# PMPCB Mitochondrial-processing peptidase subunit beta in Homo sapiens (entries 1 to 234 of 937)

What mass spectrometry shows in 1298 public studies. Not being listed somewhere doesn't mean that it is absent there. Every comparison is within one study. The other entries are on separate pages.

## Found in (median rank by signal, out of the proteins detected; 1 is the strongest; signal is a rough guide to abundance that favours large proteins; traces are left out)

* Merkel cell carcinoma xenograft tumor (Homo sapiens with Mus musculus) — no. 210 of 11000 (1 study)
* HBLAK cells — no. 210 of 2400 (1 study)
* QBI-293 cells — no. 350 of 7000 (1 study)
* QH cells — no. 280 of 3500 (1 study)
* KYSE-270 cells — no. 440 of 8300 (1 study)
* pheochromocytoma cells — no. 300 of 3600 (1 study)
* MDA-MB-435 cells — no. 260 of 2000 (1 study)
* D283 Med cells — no. 610 of 9600 (1 study)
* VM-Cub-1 cells — no. 330 of 2400 (1 study)
* PEO1 cells — no. 540 of 6300 (1 study)
* lymphoma cell lines — no. 660 of 9100 (1 study)
* OV231 cells — no. 610 of 7200 (1 study)
* N/TERT-1 keratinocytes — no. 620 of 6900 (1 study)
* RH36 cells — no. 480 of 4300 (1 study)
* HEK293A cells — no. 500 of 4400 (1 study)
* LS180 cells — no. 790 of 11000 (1 study)
* OVCAR-3 cells — no. 720 of 8700 (2 studies, 570 to 870)
* SK-MEL-28 cells — no. 660 of 7000 (2 studies, 560 to 760)
* thoracic aorta — no. 660 of 6800 (1 study)
* Hep3B2.1-7 cells — no. 660 of 6600 (1 study)
* naive pluripotent stem cells — no. 540 of 4300 (1 study)
* cultured breast cell line — no. 700 of 6900 (1 study)
* LS1034 cells — no. 750 of 7900 (1 study)
* MCF7-TR cells — no. 480 of 3100 (1 study)
* induced hepatocytes — no. 670 of 5900 (1 study)
* prostate tumor orthograft (Homo sapiens with Mus musculus) — no. 480 of 3000 (1 study)
* 1411H cells — no. 400 of 2100 (1 study)
* 1321N1 cells — no. 930 of 11000 (1 study)
* prostate cancer organoids — no. 750 of 7100 (1 study)
* colorectal adenoma — no. 640 of 5200 (2 studies, 620 to 670)
* bladder cancer cell lines — no. 650 of 4900 (1 study)
* NCI-H660 cells — no. 920 of 9500 (1 study)
* UPMM3 cells — no. 540 of 3200 (1 study)
* pancreatic cancer cells — no. 750 of 6300 (3 studies, 590 to 790)
* NCI-H23 cells — no. 710 of 5400 (2 studies, 280 to 1100)
* JJN-3 cells — no. 890 of 8400 (1 study)
* proximal tubular epithelial cells — no. 780 of 6400 (1 study)
* gastric cancer cell lines — no. 840 of 7500 (1 study)
* left ventricle — no. 730 of 5600 (4 studies, 670 to 940)
* jejunal enterocytes — no. 780 of 6200 (1 study)
* gingival epithelial cells — no. 340 of 1100 (1 study)
* cultured cancer cells — no. 920 of 8300 (1 study)
* RD cells — no. 890 of 7700 (2 studies, 670 to 1100)
* RKO cells — no. 740 of 5200 (9 studies, middle half 730 to 800)
* myospheres — no. 510 of 2500 (1 study)
* BE(2)-C cells — no. 760 of 5400 (2 studies, 600 to 910)
* UPMM2 cells — no. 560 of 3000 (1 study)
* 293T cells (Homo sapiens with Severe acute respiratory syndrome coronavirus 2) — no. 900 of 7600 (1 study)
* SEM cells — no. 940 of 8100 (1 study)
* MCF7 and T47D cells — no. 900 of 7400 (1 study)
* SU.86.86 cells — no. 940 of 7900 (1 study)
* CHLA-266 cells — no. 550 of 2700 (1 study)
* aortic smooth muscle cells — no. 760 of 5300 (1 study)
* PSN1 cells — no. 990 of 8900 (1 study)
* SW1463 cells — no. 1000 of 8600 (1 study)
* iPSC-derived cardiac cells — no. 890 of 6800 (1 study)
* OV81.2 cells — no. 920 of 7200 (1 study)
* B-ALL cells — no. 460 of 1800 (1 study)
* SNU-423 cells — no. 900 of 6600 (1 study)
* NCI-H929 cells — no. 1000 of 8500 (1 study)
* OMM2.3 cells — no. 640 of 3300 (1 study)
* HepG2 cells — no. 860 of 5800 (21 studies, middle half 720 to 1100)
* VCaP cells — no. 890 of 6300 (2 studies, 810 to 980)
* Huh7 xenograft tumor (Homo sapiens with Mus musculus) — no. 750 of 4400 (1 study)
* induced pluripotent stem cells — no. 940 of 7000 (20 studies, middle half 810 to 1600)
* Huh7 cells — no. 940 of 6900 (13 studies, middle half 870 to 1200)
* IMR-90 cells — no. 1000 of 7500 (1 study)
* occipital artery — no. 750 of 4200 (1 study)
* HepAD38 cells — no. 770 of 4400 (1 study)
* heart — no. 680 of 3500 (4 studies, 470 to 950)
* HEK293 Flp-In cells — no. 1100 of 8400 (1 study)
* HT-29 cells — no. 990 of 7100 (6 studies, 750 to 1900)
* SW480 cells — no. 960 of 6700 (8 studies, middle half 850 to 1100)
* BT12 cells — no. 570 of 2400 (1 study)
* BLM cells — no. 1000 of 7700 (1 study)
* PLB-985 cells — no. 910 of 5900 (1 study)
* Huh7 cells (Homo sapiens with MERS coronavirus) — no. 980 of 6900 (1 study)
* NCI-H292 cells — no. 530 of 2000 (1 study)
* 22Rv1 cells — no. 850 of 5100 (9 studies, middle half 720 to 1200)
* WM239A cells — no. 1000 of 7200 (1 study)
* HL-60 cells — no. 810 of 4600 (6 studies, 510 to 1100)
* SW1710 cells — no. 610 of 2500 (1 study)
* astrocytes (Homo sapiens with Human immunodeficiency virus 1 with Severe acute respiratory syndrome coronavirus 2) — no. 900 of 5600 (1 study)
* OE33 cells — no. 820 of 4600 (2 studies, 450 to 1200)
* skin tumor — no. 980 of 6500 (1 study)
* lung adenocarcinoma cells — no. 1000 of 7100 (2 studies, 410 to 1600)
* primary hepatocytes — no. 860 of 4900 (3 studies, 580 to 1100)
* HFFF2 cells (Homo sapiens with Human betaherpesvirus 5) — no. 1000 of 6800 (1 study)
* Mast97 cells — no. 1200 of 8700 (1 study)
* K562 cells — no. 960 of 5900 (23 studies, middle half 770 to 1100)
* SK-MEL-147 cells — no. 1100 of 8000 (1 study)
* cardiac microtissue — no. 720 of 3300 (1 study)
* choroid plexus organoids — no. 1000 of 6300 (1 study)
* A2780 cells — no. 980 of 6100 (4 studies, 620 to 1400)
* RPMI-8226 cells — no. 880 of 4900 (3 studies, 580 to 1100)
* Expi293F cells — no. 740 of 3400 (1 study)
* SCaBER cells — no. 930 of 5400 (1 study)
* 92-1 cells — no. 680 of 2900 (1 study)
* MFM223 and MDA-MB-231 cells — no. 1100 of 6900 (1 study)
* KURAMOCHI cells — no. 910 of 5100 (1 study)
* LNCaP cells — no. 900 of 5000 (8 studies, middle half 830 to 1100)
* SW620 cells — no. 1000 of 6500 (5 studies, 520 to 1600)
* bone marrow plasma cells — no. 900 of 4900 (2 studies, 860 to 940)
* granulosa cells — no. 810 of 4000 (4 studies, 720 to 1300)
* embryoid bodies — no. 1100 of 7200 (1 study)
* MIA PaCa-2 cells — no. 900 of 5000 (12 studies, middle half 810 to 1200)
* GSC456 glioblastoma stem cells — no. 1100 of 7000 (1 study)
* Huh7 cells (Homo sapiens with Severe acute respiratory syndrome coronavirus 2) — no. 990 of 5900 (2 studies, 700 to 1300)
* HAP1 cells — no. 1100 of 7000 (11 studies, middle half 1000 to 1500)
* myocardium — no. 690 of 2800 (1 study)
* SK-N-SH cells — no. 750 of 3300 (1 study)
* HEK293 cells — no. 970 of 5500 (52 studies, middle half 760 to 1200)
* urothelial tumor cells — no. 800 of 3700 (1 study)
* jejunal enteroids — no. 1100 of 6700 (1 study)
* astrocytes (Homo sapiens with Severe acute respiratory syndrome coronavirus 2) — no. 980 of 5600 (1 study)
* left atrium — no. 960 of 5300 (1 study)
* kidney tubules — no. 930 of 5000 (1 study)
* kidney tubular epithelial cells — no. 1300 of 9200 (1 study)
* MM6 cells — no. 1000 of 5900 (1 study)
* iPSC-derived astrocytes — no. 1100 of 6800 (4 studies, 710 to 2500)
* iPSC-derived neural cells — no. 1200 of 8300 (1 study)
* Kasumi-1 cells — no. 890 of 4500 (3 studies, 700 to 900)
* SF188 cells — no. 700 of 2800 (1 study)
* right atrium — no. 960 of 5200 (2 studies, 860 to 1100)
* SK-MEL-2 cells — no. 1100 of 6600 (1 study)
* acute myeloid leukemia cells — no. 870 of 4300 (1 study)
* KCNR cells — no. 1200 of 8700 (1 study)
* OECM-1 cells — no. 1100 of 6700 (1 study)
* stem cell-derived cerebral organoids — no. 1000 of 5600 (1 study)
* leukemic stem/progenitor cells — no. 1200 of 7800 (1 study)
* K029A cells — no. 1100 of 6600 (1 study)
* right ventricle myocardium — no. 690 of 2600 (1 study)
* MM.1S cells — no. 1000 of 5600 (8 studies, middle half 770 to 1200)
* fibroblasts (Homo sapiens with Human betaherpesvirus 5) — no. 1100 of 6900 (1 study)
* HEK293T cells (Homo sapiens with Severe acute respiratory syndrome coronavirus 2) — no. 980 of 5200 (1 study)
* T-REx-293 cells — no. 1100 of 7100 (2 studies, 940 to 1300)
* NCI-H1975 cells — no. 1000 of 5500 (2 studies, 920 to 1100)
* HD-MB03 cells — no. 900 of 4300 (2 studies, 750 to 1000)
* MAST109 cells — no. 1300 of 8700 (1 study)
* temporal artery — no. 890 of 4200 (1 study)
* UM-UC-3 cells — no. 880 of 4100 (2 studies, 510 to 1300)
* interventricular septum — no. 1000 of 5400 (1 study)
* HMC3 cells — no. 1200 of 8100 (2 studies, 1100 to 1300)
* iPSC-derived dopaminergic neurons — no. 1300 of 8800 (1 study)
* embryonic stem cells — no. 1200 of 7100 (6 studies, 680 to 1300)
* KG-1 cells — no. 1100 of 6000 (1 study)
* tumor — no. 1100 of 6200 (1 study)
* Mono-Mac-6 cells — no. 1100 of 6000 (1 study)
* LP-1 cells — no. 1200 of 8100 (1 study)
* prostate — no. 950 of 4700 (2 studies, 580 to 1300)
* hepatic stellate cells — no. 1100 of 6400 (1 study)
* MNT-1 cells — no. 1100 of 5800 (2 studies, 570 to 1500)
* mammary xenograft tumor (Homo sapiens with Mus musculus) — no. 1300 of 8100 (1 study)
* pericytes — no. 1100 of 6500 (1 study)
* mobilized peripheral blood CD34+ cells — no. 1300 of 8300 (1 study)
* Huh7 cells (Homo sapiens with SARS coronavirus) — no. 1100 of 6500 (1 study)
* cancer cell lines — no. 1200 of 6900 (2 studies, 950 to 1400)
* OCI-AML5 cells — no. 1100 of 5900 (1 study)
* mammary epithelial and breast cancer cell lines — no. 930 of 4300 (1 study)
* BJ fibroblasts — no. 710 of 2500 (1 study)
* HUVEC-CS cells — no. 1100 of 5900 (1 study)
* iPSC-derived cardiomyocytes — no. 970 of 4600 (8 studies, middle half 920 to 1300)
* MEL202 R625G-DEG cells — no. 1300 of 7900 (1 study)
* MO3.13 cells — no. 610 of 1800 (4 studies, 370 to 1100)
* induced neurons — no. 1100 of 5900 (5 studies, 620 to 2500)
* lymphoblastoid cells — no. 860 of 3600 (2 studies, 810 to 920)
* ML-2 cells — no. 1100 of 5800 (1 study)
* neural stem cells — no. 1300 of 8400 (2 studies, 860 to 1800)
* prostate cancer cells — no. 970 of 4500 (4 studies, 510 to 1300)
* SCC-25 cells — no. 820 of 3300 (1 study)
* SIG-M5 cells — no. 1100 of 5800 (1 study)
* H460 cells — no. 1000 of 4800 (2 studies, 900 to 1100)
* HEK293T cells — no. 1100 of 5400 (43 studies, middle half 910 to 1500)
* C-28/I2 cells — no. 900 of 3800 (1 study)
* HK-2 cells — no. 990 of 4600 (2 studies, 970 to 1000)
* SK-N-SH cells (Homo sapiens with Japanese encephalitis virus) — no. 830 of 3200 (1 study)
* 293T cells — no. 1100 of 5400 (2 studies, 860 to 1300)
* HFFF2 cells — no. 1200 of 6700 (1 study)
* CD4+ CAR-T cells — no. 1000 of 5100 (1 study)
* patient-derived tumoroids — no. 1200 of 6600 (1 study)
* THP-1 cells (Homo sapiens with Semliki Forest virus) — no. 1000 of 4900 (1 study)
* NALM-6 cells — no. 1300 of 8100 (1 study)
* U-87 MG cells — no. 1300 of 7400 (3 studies, 1200 to 1400)
* blastocyst — no. 1100 of 5800 (1 study)
* WaGa cells (Homo sapiens with Merkel cell polyomavirus) — no. 960 of 4200 (1 study)
* placenta barrier model — no. 1200 of 7000 (1 study)
* MKL-1 cells (Homo sapiens with Merkel cell polyomavirus) — no. 930 of 3900 (1 study)
* GAMG cells — no. 1200 of 7000 (2 studies, 1000 to 1500)
* LS174T cells — no. 1000 of 4700 (2 studies, 820 to 1200)
* SH-SY5Y cells — no. 1300 of 7300 (14 studies, middle half 1100 to 1600)
* LUHMES cells — no. 1000 of 4700 (2 studies, 880 to 1200)
* OCI-Ly1 cells — no. 1300 of 7900 (1 study)
* T-ALL cells — no. 1000 of 4800 (2 studies, 940 to 1100)
* MD55A3 cells — no. 1300 of 7700 (1 study)
* HCT116 cells — no. 1100 of 5300 (33 studies, middle half 920 to 1400)
* OVSAHO cells — no. 1100 of 5000 (1 study)
* A375 cells — no. 1100 of 5800 (13 studies, middle half 950 to 1500)
* colorectal cancer organoids — no. 1000 of 4600 (4 studies, 580 to 1600)
* SKM-1 cells — no. 1200 of 6000 (1 study)
* ME-1 cells — no. 1200 of 5800 (1 study)
* tumor pericytes — no. 1100 of 5600 (1 study)
* UPMD2 cells — no. 850 of 3200 (1 study)
* cerebral organoids — no. 1200 of 6100 (7 studies, 840 to 2600)
* SD-1 cells — no. 1200 of 5700 (1 study)
* cholangiocytes — no. 1300 of 7500 (1 study)
* C3A cells — no. 900 of 3400 (1 study)
* SK-N-BE(2) cells — no. 1200 of 6600 (2 studies, 910 to 1600)
* DKFZ-BT66 cells — no. 1200 of 5700 (1 study)
* MCF-7 cells — no. 1000 of 4600 (31 studies, middle half 870 to 1400)
* hCMEC/D3 cells — no. 1100 of 5500 (2 studies, 660 to 1600)
* EBC-1 cells — no. 1100 of 5000 (2 studies, 440 to 1800)
* LX-2 cells — no. 1300 of 7300 (2 studies, 1100 to 1600)
* SaOS-2 cells — no. 1100 of 5400 (2 studies, 400 to 1900)
* EOL-1 cells — no. 1200 of 5900 (1 study)
* trophectoderm-like cells — no. 1400 of 8600 (1 study)
* A375R cells — no. 1200 of 5600 (1 study)
* SK-N-SH cells (Homo sapiens with West Nile virus) — no. 880 of 3200 (1 study)
* AML cells — no. 1200 of 6000 (3 studies, 710 to 1400)
* KMS-34 cells — no. 1100 of 4700 (1 study)
* NB1 cells — no. 1400 of 8300 (2 studies, 1300 to 1500)
* U1 cells (Homo sapiens with Human immunodeficiency virus 1) — no. 1300 of 6400 (1 study)
* pancreas — no. 1200 of 6200 (3 studies, 800 to 1300)
* HSMM-C3 cells — no. 1000 of 4100 (1 study)
* 451Lu cells — no. 990 of 4000 (1 study)
* Jurkat cells — no. 1200 of 5900 (16 studies, middle half 1100 to 1300)
* UT-7 cells — no. 1200 of 5900 (1 study)
* MOLM-13 cells — no. 1100 of 4800 (4 studies, 690 to 1400)
* MelJuSo cells — no. 1100 of 5000 (2 studies, 1000 to 1200)
* SW1990 cells — no. 1300 of 7000 (1 study)
* ovarian clear cell carcinoma cells — no. 1200 of 6100 (1 study)
* H1299 cells — no. 1400 of 7300 (3 studies, 260 to 1600)
* BT-474 cells — no. 1200 of 5800 (4 studies, 920 to 1700)
* imBMEP-A cells — no. 940 of 3500 (1 study)
* astrocytes — no. 1000 of 4000 (3 studies, 840 to 1100)